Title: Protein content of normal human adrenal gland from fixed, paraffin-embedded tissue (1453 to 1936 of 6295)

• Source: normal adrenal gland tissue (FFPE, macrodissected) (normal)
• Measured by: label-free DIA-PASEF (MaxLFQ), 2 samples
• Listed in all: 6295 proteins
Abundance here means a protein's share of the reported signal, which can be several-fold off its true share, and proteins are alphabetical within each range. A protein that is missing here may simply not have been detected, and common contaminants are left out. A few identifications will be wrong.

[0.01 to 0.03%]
• A1BG Alpha-1B-glycoprotein
• ACOT7 Cytosolic acyl coenzyme A thioester hydrolase
• ACTR10 Actin-related protein 10
• ACY1 Aminoacylase-1
• AGPS Alkyldihydroxyacetonephosphate synthase, peroxisomal
• AIFM2 Ferroptosis suppressor protein 1
• ALDH16A1 Aldehyde dehydrogenase family 16 member A1
• ALDH1L2 Mitochondrial 10-formyltetrahydrofolate dehydrogenase
• ALPL Alkaline phosphatase, tissue-nonspecific isozyme
• ANK2 Ankyrin-2
• ANP32A Acidic leucine-rich nuclear phosphoprotein 32 family member A
• AP1B1 AP-1 complex subunit beta-1
• ARFGAP3 ADP-ribosylation factor GTPase-activating protein 3
• ARMC10 Armadillo repeat-containing protein 10
• ATP1B2 Sodium/potassium-transporting ATPase subunit beta-2
• ATP5MK ATP synthase F(0) complex subunit k, mitochondrial
• ATP6V0D1 V-type proton ATPase subunit d 1
• BAG6 Large proline-rich protein BAG6
• BCAM Basal cell adhesion molecule
• BPGM Bisphosphoglycerate mutase
• BPNT1 3'(2'),5'-bisphosphate nucleotidase 1
• C2 Complement C2
• C2CD2 C2 domain-containing protein 2
• CAB39 Calcium-binding protein 39
• CAPG Macrophage-capping protein
• CARS1 Cysteine--tRNA ligase, cytoplasmic
• CARTPT Cocaine- and amphetamine-regulated transcript protein
• CAVIN3 Caveolae-associated protein 3
• CBR4 3-oxoacyl-[acyl-carrier-protein] reductase
• CBX3 Chromobox protein homolog 3
• CCAR2 Cell cycle and apoptosis regulator protein 2
• CCDC51 Mitochondrial potassium channel
• CCZ1B/CCZ1 Vacuolar fusion protein CCZ1 homolog B
• CD44 CD44 antigen
• CD55 Complement decay-accelerating factor
• CDIPT CDP-diacylglycerol--inositol 3-phosphatidyltransferase
• CDKN2C Cyclin-dependent kinase 4 inhibitor C
• CEP164 Centrosomal protein of 164 kDa
• CHMP2A Charged multivesicular body protein 2a
• CHTOP Chromatin target of PRMT1 protein
• CIAO1 Probable cytosolic iron-sulfur protein assembly protein CIAO1
• CLCC1 Chloride channel CLIC-like protein 1
• CLCN7 H(+)/Cl(-) exchange transporter 7
• CLUH Clustered mitochondria protein homolog
• CNPY2 Protein canopy homolog 2
• COL14A1 Collagen alpha-1(XIV) chain
• COPS2 COP9 signalosome complex subunit 2
• COQ8A Atypical kinase COQ8A, mitochondrial
• CORO1A Coronin-1A
• CORO7 Coronin-7
• COX7A1 Cytochrome c oxidase subunit 7A1, mitochondrial
• CRKL Crk-like protein
• CSDE1 Cold shock domain-containing protein E1
• CSK Tyrosine-protein kinase CSK
• CTBP1 C-terminal-binding protein 1
• CUTA Protein CutA
• CYBB NADPH oxidase 2
• CYFIP1 Cytoplasmic FMR1-interacting protein 1
• CYP11B2 Cytochrome P450 11B2, mitochondrial
• CYP27A1 Sterol 26-hydroxylase, mitochondrial
• CYP4V2 Cytochrome P450 4V2
• CYRIB CYFIP-related Rac1 interactor B
• DCAKD Dephospho-CoA kinase domain-containing protein
• DCTD Deoxycytidylate deaminase
• DDX1 ATP-dependent RNA helicase DDX1
• DECR2 Peroxisomal 2,4-dienoyl-CoA reductase [(3E)-enoyl-CoA-producing]
• DENND3 DENN domain-containing protein 3
• DHRS4 Dehydrogenase/reductase SDR family member 4
• DHX15 ATP-dependent RNA helicase DHX15
• DNAJA1 DnaJ homolog subfamily A member 1
• DNAJC11 DnaJ homolog subfamily C member 11
• DNAJC5 DnaJ homolog subfamily C member 5
• DPYSL3 Dihydropyrimidinase-related protein 3
• DYNC1I2 Cytoplasmic dynein 1 intermediate chain 2
• DYNC1LI2 Cytoplasmic dynein 1 light intermediate chain 2
• EEF1B2 Elongation factor 1-beta
• EIF3E Eukaryotic translation initiation factor 3 subunit E
• EIF4A2 Eukaryotic initiation factor 4A-II
• EIF5 Eukaryotic translation initiation factor 5
• EML2 Echinoderm microtubule-associated protein-like 2
• ENO3 Beta-enolase
• ERAP1 Endoplasmic reticulum aminopeptidase 1
• ERLIN1 Erlin-1
• EVPL Envoplakin
• FAF2 FAS-associated factor 2
• FAM120A Constitutive coactivator of PPAR-gamma-like protein 1
• FARSB Phenylalanine--tRNA ligase beta subunit
• FBLN5 Fibulin-5
• FHL1 Four and a half LIM domains protein 1
• FHL2 Four and a half LIM domains protein 2
• FKBP8 Peptidyl-prolyl cis-trans isomerase FKBP8
• GALC Galactocerebrosidase
• GALK2 N-acetylgalactosamine kinase
• GALNS N-acetylgalactosamine-6-sulfatase
• GALT Galactose-1-phosphate uridylyltransferase
• GBA1 Lysosomal acid glucosylceramidase
• GFM1 Elongation factor G, mitochondrial
• GGCT Gamma-glutamylcyclotransferase
• GGH Gamma-glutamyl hydrolase
• GHITM Growth hormone-inducible transmembrane protein
• GIPC2 PDZ domain-containing protein GIPC2
• GJA1 Gap junction alpha-1 protein
• GLIPR2 Golgi-associated plant pathogenesis-related protein 1
• GMPS GMP synthase [glutamine-hydrolyzing]
• GNAI3 Guanine nucleotide-binding protein G(i) subunit alpha-3
• GNAO1 Guanine nucleotide-binding protein G(o) subunit alpha
• GNPDA1 Glucosamine-6-phosphate deaminase 1
• GORASP2 Golgi reassembly-stacking protein 2
• GPAM Glycerol-3-phosphate acyltransferase 1, mitochondrial
• GPS1 COP9 signalosome complex subunit 1
• GPX3 Glutathione peroxidase 3
• GPX4 Phospholipid hydroperoxide glutathione peroxidase GPX4
• GSDMA Gasdermin-A
• GSTA4 Glutathione S-transferase A4
• GSTM3 Glutathione S-transferase Mu 3
• GUSB Beta-glucuronidase
• H1-5 Histone H1.5
• H2AZ1/H2AZ2 Histone H2A.Z
• HBG2 Hemoglobin subunit gamma-2
• HDGFL3 Hepatoma-derived growth factor-related protein 3
• HDHD2 Haloacid dehalogenase-like hydrolase domain-containing protein 2
• HFE Hereditary hemochromatosis protein
• HGS Hepatocyte growth factor-regulated tyrosine kinase substrate
• HLA-C HLA class I histocompatibility antigen, C alpha chain
• HMGB3 High mobility group protein B3
• HMGCL Hydroxymethylglutaryl-CoA lyase, mitochondrial
• HNRNPLL Heterogeneous nuclear ribonucleoprotein L-like
• HNRNPUL1 Heterogeneous nuclear ribonucleoprotein U-like protein 1
• HPRT1 Hypoxanthine-guanine phosphoribosyltransferase
• HS1BP3 HCLS1-binding protein 3
• HSCB Iron-sulfur cluster co-chaperone protein HscB
• HTRA1 Serine protease HTRA1
• HUWE1 E3 ubiquitin-protein ligase HUWE1
• IDE Insulin-degrading enzyme
• IDI1 Isopentenyl-diphosphate Delta-isomerase 1
• IGHV3-13 Immunoglobulin heavy variable 3-13
• IGHV3-49 Immunoglobulin heavy variable 3-49
• IGKV3D-20 Immunoglobulin kappa variable 3D-20
• IMPDH2 Inosine-5'-monophosphate dehydrogenase 2
• ISOC1 Isochorismatase domain-containing protein 1
• ISOC2 Isochorismatase domain-containing protein 2
• ITGA2 Integrin alpha-2
• KANK1 KN motif and ankyrin repeat domain-containing protein 1
• KIAA1210 Acrosomal protein KIAA1210
• KIAA1217 Sickle tail protein homolog
• KLC4 Kinesin light chain 4
• KRT18 Keratin, type I cytoskeletal 18
• KYAT3 Kynurenine--oxoglutarate transaminase 3
• LAMA2 Laminin subunit alpha-2
• LARS1 Leucine--tRNA ligase, cytoplasmic
• LARS2 Leucine--tRNA ligase, mitochondrial
• LCMT1 Leucine carboxyl methyltransferase 1
• LMOD1 Leiomodin-1
• LNPK Endoplasmic reticulum junction formation protein lunapark
• LRBA Lipopolysaccharide-responsive and beige-like anchor protein
• MACF1 Microtubule-actin cross-linking factor 1, isoforms 1/2/3/4/5
• MACROD1 ADP-ribose glycohydrolase MACROD1
• MAN2A1 Alpha-mannosidase 2
• MAP2K1 Dual specificity mitogen-activated protein kinase kinase 1
• MAP3K15 Mitogen-activated protein kinase kinase kinase 15
• MAPRE1 Microtubule-associated protein RP/EB family member 1
• MAPRE2 Microtubule-associated protein RP/EB family member 2
• MAT2B Methionine adenosyltransferase 2 subunit beta
• MBNL1 Muscleblind-like protein 1
• MCU Calcium uniporter protein, mitochondrial
• MNDA Myeloid cell nuclear differentiation antigen
• MRPL15 Large ribosomal subunit protein uL15m
• MRPL58 Large ribosomal subunit protein mL62
• MRTO4 mRNA turnover protein 4 homolog
• MST1R Macrophage-stimulating protein receptor
• MT-ATP8 ATP synthase F(0) complex subunit 8
• MT-CO3 Cytochrome c oxidase subunit 3
• MTARC2 Mitochondrial amidoxime reducing component 2
• MYG1 MYG1 exonuclease
• NADK2 NAD kinase 2, mitochondrial
• NAGLU Alpha-N-acetylglucosaminidase
• NAXD ATP-dependent (S)-NAD(P)H-hydrate dehydratase
• NAXE NAD(P)H-hydrate epimerase
• NCK2 Cytoplasmic protein NCK2
• NDUFA11 NADH dehydrogenase [ubiquinone] 1 alpha subcomplex subunit 11
• NDUFAF1 Complex I intermediate-associated protein 30, mitochondrial
• NDUFB3 NADH dehydrogenase [ubiquinone] 1 beta subcomplex subunit 3
• NDUFB6 NADH dehydrogenase [ubiquinone] 1 beta subcomplex subunit 6
• NDUFB7 NADH dehydrogenase [ubiquinone] 1 beta subcomplex subunit 7
• NDUFS7 NADH dehydrogenase [ubiquinone] iron-sulfur protein 7, mitochondrial
• NEFL Neurofilament light polypeptide
• NHSL3 NHS-like protein 3
• NID2 Nidogen-2
• NIT1 Deaminated glutathione amidase
• NIT2 Omega-amidase NIT2
• NPC1 NPC intracellular cholesterol transporter 1
• NT5DC2 5'-nucleotidase domain-containing protein 2
• NUP155 Nuclear pore complex protein Nup155
• OLA1 Obg-like ATPase 1
• OSBPL9 Oxysterol-binding protein-related protein 9
• OXR1 Oxidation resistance protein 1
• P3H1 Prolyl 3-hydroxylase 1
• PA2G4 Proliferation-associated protein 2G4
• PABPN1 Polyadenylate-binding protein 2
• PAICS Bifunctional phosphoribosylaminoimidazole carboxylase/phosphoribosylaminoimidazole succinocarboxamide synthetase
• PARP1 Poly [ADP-ribose] polymerase 1
• PBXIP1 Pre-B-cell leukemia transcription factor-interacting protein 1
• PCNP PEST proteolytic signal-containing nuclear protein
• PCNX4 Pecanex-like protein 4
• PDAP1 28 kDa heat- and acid-stable phosphoprotein
• PDCD5 Programmed cell death protein 5
• PDIA5 Protein disulfide-isomerase A5
• PDK1 [Pyruvate dehydrogenase (acetyl-transferring)] kinase isozyme 1, mitochondrial
• PDP1 [Pyruvate dehydrogenase [acetyl-transferring]]-phosphatase 1, mitochondrial
• PDXP Chronophin
• PEF1 Peflin
• PEX5 Peroxisomal targeting signal 1 receptor
• PFDN1 Prefoldin subunit 1
• PFKP ATP-dependent 6-phosphofructokinase, platelet type
• PHKA2 Phosphorylase b kinase regulatory subunit alpha, liver isoform
• PI4K2A Phosphatidylinositol 4-kinase type 2-alpha
• PIGS GPI-anchor transamidase component PIGS
• PKLR Pyruvate kinase PKLR
• PLAA Phospholipase A-2-activating protein
• PLCD1 1-phosphatidylinositol 4,5-bisphosphate phosphodiesterase delta-1
• PLS3 Plastin-3
• PLXDC2 Plexin domain-containing protein 2
• PNP Purine nucleoside phosphorylase
• POFUT1 GDP-fucose protein O-fucosyltransferase 1
• POLDIP2 Polymerase delta-interacting protein 2
• POLDIP3 Polymerase delta-interacting protein 3
• PPCS Phosphopantothenate--cysteine ligase
• PPFIA3 Liprin-alpha-3
• PPP1CB Serine/threonine-protein phosphatase PP1-beta catalytic subunit
• PPP1R12A Protein phosphatase 1 regulatory subunit 12A
• PPP1R12B Protein phosphatase 1 regulatory subunit 12B
• PPP2CA Serine/threonine-protein phosphatase 2A catalytic subunit alpha isoform
• PRDX4 Peroxiredoxin-4
• PREP Prolyl endopeptidase
• PRKAG1 5'-AMP-activated protein kinase subunit gamma-1
• PRKAR2B cAMP-dependent protein kinase type II-beta regulatory subunit
• PRKCD Protein kinase C delta type
• PRPF6 Pre-mRNA-processing factor 6
• PRPSAP1 Phosphoribosyl pyrophosphate synthase-associated protein 1
• PRXL2B Prostamide/prostaglandin F synthase
• PSMB10 Proteasome subunit beta type-10
• PSMD9 26S proteasome non-ATPase regulatory subunit 9
• PTGES3 Prostaglandin E synthase 3
• PTPN11 Tyrosine-protein phosphatase non-receptor type 11
• PTPN23 Tyrosine-protein phosphatase non-receptor type 23
• PUS1 Pseudouridylate synthase 1 homolog
• PYM1 Partner of Y14 and mago
• QNG1 Queuosine 5'-phosphate N-glycosylase/hydrolase
• RAB35 Ras-related protein Rab-35
• RALB Ras-related protein Ral-B
• RALY RNA-binding protein Raly
• RBM39 RNA-binding protein 39
• RCN1 Reticulocalbin-1
• RHBDD2 Rhomboid domain-containing protein 2
• RHOT1 Mitochondrial Rho GTPase 1
• RMDN3 Regulator of microtubule dynamics protein 3
• RPL26L1 Ribosomal protein uL24-like
• RPL37 Large ribosomal subunit protein eL37
• RPS26 Small ribosomal subunit protein eS26
• RUVBL1 RuvB-like 1
• S100A11 Protein S100-A11
• S100A4 Protein S100-A4
• SAR1B Small COPII coat GTPase SAR1B
• SCO1 Protein SCO1 homolog, mitochondrial
• SCP2 Sterol carrier protein 2
• SCRN1 Secernin-1
• SEC23IP SEC23-interacting protein
• SEC24B Protein transport protein Sec24B
• SELENOF Selenoprotein F
• SEMA3B Semaphorin-3B
• SEPTIN11 Septin-11
• SF3B1 Splicing factor 3B subunit 1
• SF3B2 Splicing factor 3B subunit 2
• SFXN3 Sideroflexin-3
• SGCD Delta-sarcoglycan
• SH3GLB1 Endophilin-B1
• SHMT1 Serine hydroxymethyltransferase, cytosolic
• SIRPA Tyrosine-protein phosphatase non-receptor type substrate 1
• SKIC2 Superkiller complex protein 2
• SLC1A4 Neutral amino acid transporter A
• SLC25A10 Mitochondrial dicarboxylate carrier
• SNRNP200 U5 small nuclear ribonucleoprotein 200 kDa helicase
• SNTB2 Beta-2-syntrophin
• SPARC SPARC
• SPART Spartin
• SRP68 Signal recognition particle subunit SRP68
• SRRT Serrate RNA effector molecule homolog
• SRSF6 Serine/arginine-rich splicing factor 6
• STAT3 Signal transducer and activator of transcription 3
• STAT6 Signal transducer and activator of transcription 6
• STUB1 E3 ubiquitin-protein ligase CHIP
• STX12 Syntaxin-12
• STX18 Syntaxin-18
• SUPT6H Transcription elongation factor SPT6
• SUPV3L1 ATP-dependent RNA helicase SUPV3L1, mitochondrial
• TBC1D15 TBC1 domain family member 15
• TBCA Tubulin-specific chaperone A
• TCAF1 TRPM8 channel-associated factor 1
• TCHH Trichohyalin
• TESK1 Dual specificity testis-specific protein kinase 1
• TFB2M Dimethyladenosine transferase 2, mitochondrial
• THBS1 Thrombospondin-1
• THRAP3 Thyroid hormone receptor-associated protein 3
• TIMM10 Mitochondrial import inner membrane translocase subunit Tim10
• TIMM23 Mitochondrial import inner membrane translocase subunit Tim23
• TMEM160 Transmembrane protein 160
• TMX1 Thioredoxin-related transmembrane protein 1
• TNC Tenascin
• TNFAIP2 Tumor necrosis factor alpha-induced protein 2
• TOLLIP Toll-interacting protein
• TOM1 Target of Myb1 membrane trafficking protein
• TOR1AIP1 Torsin-1A-interacting protein 1
• TRIP6 Thyroid receptor-interacting protein 6
• TTN Titin
• TUBA3E Tubulin alpha-3E chain
• TUBAL3 Tubulin alpha chain-like 3
• TXNL1 Thioredoxin-like protein 1
• UBR4 E3 ubiquitin-protein ligase UBR4
• UBXN4 UBX domain-containing protein 4
• UCHL5 Ubiquitin carboxyl-terminal hydrolase isozyme L5
• UFD1 Ubiquitin recognition factor in ER-associated degradation protein 1
• USO1 General vesicular transport factor p115
• USP24 Ubiquitin carboxyl-terminal hydrolase 24
• USP7 Ubiquitin carboxyl-terminal hydrolase 7
• USP9X Ubiquitin carboxyl-terminal hydrolase 9X
• UTRN Utrophin
• VPS13C Intermembrane lipid transfer protein VPS13C
• XPO7 Exportin-7
• YBX1 Y-box-binding protein 1
• ZNF207 BUB3-interacting and GLEBS motif-containing protein ZNF207
• ZZEF1 Zinc finger ZZ-type and EF-hand domain-containing protein 1

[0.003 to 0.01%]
• AAMDC Mth938 domain-containing protein
• ACOT8 Acyl-coenzyme A thioesterase 8
• ACSS2 Acetyl-coenzyme A synthetase, cytoplasmic
• ADAR Double-stranded RNA-specific adenosine deaminase
• ADSL Adenylosuccinate lyase
• AGK Acylglycerol kinase, mitochondrial
• AGL Glycogen debranching enzyme
• AIMP1 Aminoacyl tRNA synthase complex-interacting multifunctional protein 1
• AKR1C2 Aldo-keto reductase family 1 member C2
• AP3M1 AP-3 complex subunit mu-1
• APIP Methylthioribulose-1-phosphate dehydratase
• APOC1 Apolipoprotein C-I
• ARHGEF7 Rho guanine nucleotide exchange factor 7
• ATM Serine-protein kinase ATM
• ATP5F1D ATP synthase F(1) complex subunit delta, mitochondrial
• ATP6AP1 V-type proton ATPase subunit S1
• ATP6V1H V-type proton ATPase subunit H
• AUP1 Lipid droplet-regulating VLDL assembly factor AUP1
• BLTP3A Bridge-like lipid transfer protein family member 3A
• C1QA Complement C1q subcomponent subunit A
• C4orf54 Uncharacterized protein C4orf54
• CADPS Calcium-dependent secretion activator 1
• CAMP Cathelicidin antimicrobial peptide
• CASK Peripheral plasma membrane protein CASK
• CCDC124 Coiled-coil domain-containing protein 124
• CES1P1 Putative inactive carboxylesterase 4
• CHKB Choline/ethanolamine kinase
• CLINT1 Clathrin interactor 1
• CNPY4 Protein canopy homolog 4
• COBLL1 Cordon-bleu protein-like 1
• Conta_crap_maxquant
• COPS6 COP9 signalosome complex subunit 6
• CPPED1 Serine/threonine-protein phosphatase CPPED1
• CPSF7 Cleavage and polyadenylation specificity factor subunit 7
• CSNK2A1 Casein kinase II subunit alpha
• CTSG Cathepsin G
• CUL3 Cullin-3
• D2HGDH D-2-hydroxyglutarate dehydrogenase, mitochondrial
• DAP Death-associated protein 1
• DEK Protein DEK
• DHRS7B Dehydrogenase/reductase SDR family member 7B
• DNAJB4 DnaJ homolog subfamily B member 4
• DRG1 Developmentally-regulated GTP-binding protein 1
• DUSP3 Dual specificity protein phosphatase 3
• EIF2B3 Translation initiation factor eIF2B subunit gamma
• EIF2S1 Eukaryotic translation initiation factor 2 subunit 1
• EIF3F Eukaryotic translation initiation factor 3 subunit F
• EIF4G2 Eukaryotic translation initiation factor 4 gamma 2
• ETHE1 Persulfide dioxygenase ETHE1, mitochondrial
• FARP1 FERM, ARHGEF and pleckstrin domain-containing protein 1
• FHIT Bis(5'-adenosyl)-triphosphatase
• FLOT1 Flotillin-1
• FLYWCH2 FLYWCH family member 2
• FUBP3 Far upstream element-binding protein 3
• GCDH Glutaryl-CoA dehydrogenase, mitochondrial
• GCN1 Stalled ribosome sensor GCN1
• GGA2 ADP-ribosylation factor-binding protein GGA2
• GMDS GDP-mannose 4,6 dehydratase
• GNAS Guanine nucleotide-binding protein G(s) subunit alpha isoforms short
• GOLGA3 Golgin subfamily A member 3
• GRB2 Growth factor receptor-bound protein 2
• GRIPAP1 GRIP1-associated protein 1
• GSS Glutathione synthetase
• HEBP2 Heme-binding protein 2
• HIP1R Huntingtin-interacting protein 1-related protein
• HM13 Signal peptide peptidase
• HNRNPDL Heterogeneous nuclear ribonucleoprotein D-like
• HSD17B7 3-keto-steroid reductase/17-beta-hydroxysteroid dehydrogenase 7
• IGKV2D-29 Immunoglobulin kappa variable 2D-29
• ISYNA1 Inositol-3-phosphate synthase 1
• JAGN1 Protein jagunal homolog 1
• KANK2 KN motif and ankyrin repeat domain-containing protein 2
• KCTD21 BTB/POZ domain-containing protein KCTD21
• KRAS GTPase KRas
• LAMA4 Laminin subunit alpha-4
• LAMTOR1 Ragulator complex protein LAMTOR1
• LIMA1 LIM domain and actin-binding protein 1
• LRMDA Leucine-rich melanocyte differentiation-associated protein
• MAGT1 Dolichyl-diphosphooligosaccharide--protein glycosyltransferase subunit MAGT1
• MAP1S Microtubule-associated protein 1S
• MARS2 Methionine--tRNA ligase, mitochondrial
• MRPS9 Small ribosomal subunit protein uS9m
• MVD Diphosphomevalonate decarboxylase
• NDUFAB1 Acyl carrier protein, mitochondrial
• NDUFAF4 NADH dehydrogenase [ubiquinone] 1 alpha subcomplex assembly factor 4
• NDUFS5 NADH dehydrogenase [ubiquinone] iron-sulfur protein 5
• NDUFS6 NADH dehydrogenase [ubiquinone] iron-sulfur protein 6, mitochondrial
• NMT1 Glycylpeptide N-tetradecanoyltransferase 1
• NUDT5 ADP-sugar pyrophosphatase
• NUP98 Nuclear pore complex protein Nup98-Nup96
• PARVA Alpha-parvin
• PCK2 Phosphoenolpyruvate carboxykinase [GTP], mitochondrial
• PDE12 2',5'-phosphodiesterase 12
• PDK4 [Pyruvate dehydrogenase (acetyl-transferring)] kinase isozyme 4, mitochondrial
• PEX11B Peroxisomal membrane protein 11B
• PICALM Phosphatidylinositol-binding clathrin assembly protein
• PNPLA6 Patatin-like phospholipase domain-containing protein 6
• PPP3CA Protein phosphatase 3 catalytic subunit alpha
• PRCP Lysosomal Pro-X carboxypeptidase
• PSAT1 Phosphoserine aminotransferase
• PSMA5 Proteasome subunit alpha type-5
• PSMF1 Proteasome inhibitor PI31 subunit
• PTCD3 Small ribosomal subunit protein mS39
• PTPN1 Tyrosine-protein phosphatase non-receptor type 1
• PTPRN Receptor-type tyrosine-protein phosphatase-like N
• PUF60 Poly(U)-binding-splicing factor PUF60
• RAB27A Ras-related protein Rab-27A
• RAB9A Ras-related protein Rab-9A
• RANGAP1 Ran GTPase-activating protein 1
• RBM8A RNA-binding protein 8A
• RPA1 Replication protein A 70 kDa DNA-binding subunit
• RRAS Ras-related protein R-Ras
• RTRAF RNA transcription, translation and transport factor protein
• SARS2 Serine--tRNA ligase, mitochondrial
• SCAMP1 Secretory carrier-associated membrane protein 1
• SEC23B Protein transport protein Sec23B
• SERPINB9 Serpin B9
• SERPINF2 Alpha-2-antiplasmin
• SF3A3 Splicing factor 3A subunit 3
• SLC30A9 Proton-coupled zinc antiporter SLC30A9, mitochondrial
• SLITRK4 SLIT and NTRK-like protein 4
• SNX18 Sorting nexin-18
• SORBS1 Sorbin and SH3 domain-containing protein 1
• SSRP1 FACT complex subunit SSRP1
• STK3 Serine/threonine-protein kinase 3
• TAF6 Transcription initiation factor TFIID subunit 6
• TBCD Tubulin-specific chaperone D
• TBRG4 FAST kinase domain-containing protein 4
• TMEM120A Transmembrane protein 120A
• TMEM97 Sigma intracellular receptor 2
• TMX4 Thioredoxin-related transmembrane protein 4
• TNKS1BP1 182 kDa tankyrase-1-binding protein
• TNPO1 Transportin-1
• TOM1L2 TOM1-like protein 2
• TOMM20 Mitochondrial import receptor subunit TOM20 homolog
• TOMM34 Mitochondrial import receptor subunit TOM34
• TPP2 Tripeptidyl-peptidase 2
• TPR Nucleoprotein TPR
• TRA2A Transformer-2 protein homolog alpha
• TRA2B Transformer-2 protein homolog beta
• TRNT1 CCA tRNA nucleotidyltransferase 1, mitochondrial
• TSG101 Tumor susceptibility gene 101 protein
• TUBB1 Tubulin beta-1 chain
• TUSC3 Dolichyl-diphosphooligosaccharide--protein glycosyltransferase subunit TUSC3
• UBE2D3 Ubiquitin-conjugating enzyme E2 D3
• UBE2K Ubiquitin-conjugating enzyme E2 K
• UBTF Nucleolar transcription factor 1
• VASP Vasodilator-stimulated phosphoprotein
• VPS45 Vacuolar protein sorting-associated protein 45
• VPS52 Vacuolar protein sorting-associated protein 52 homolog
• VWA8 von Willebrand factor A domain-containing protein 8
• WASHC5 WASH complex subunit 5
• WDR13 WD repeat-containing protein 13